# Dusp19 – Dual specificity protein phosphatase 19, Mus musculus [Q8K4T5]

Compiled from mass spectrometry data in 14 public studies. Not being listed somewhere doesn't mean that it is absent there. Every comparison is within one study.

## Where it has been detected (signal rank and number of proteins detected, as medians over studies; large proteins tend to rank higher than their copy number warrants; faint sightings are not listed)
* round spermatids: rank 2900 of 5200 (1 study)
* cancer-associated fibroblasts: rank 3200 of 5500 (1 study)
* testis: rank 4300 of 9500 (2 studies, 2600 to 6000)
* MIN6 cells: rank 4200 of 8300 (1 study)
* nucleus accumbens: rank 3600 of 5400 (1 study)
* brain: rank 4500 of 6900 (3 studies, 4200 to 6800)
* visceral adipose tissue: rank 5600 of 8700 (1 study)
* subcutaneous adipose tissue: rank 5600 of 8700 (1 study)
* IMG microglial cells: rank 5500 of 8300 (1 study)
* embryonic fibroblasts: rank 6200 of 9000 (1 study)

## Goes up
* FOXK1 overexpression vs empty vector, both activated with CD3/CD28 for 48 h, in primary CD4+ T cells from mice transduced with a Foxk1 vector vs primary CD4+ T cells from mice transduced with an empty vector: 1.8x (n=4)

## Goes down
* CYLD-deficient vs wild-type, day 3 of reprogramming, in mouse embryonic fibroblasts and early iPSC colonies during reprogramming with Yamanaka factors: 2.5x (n=3)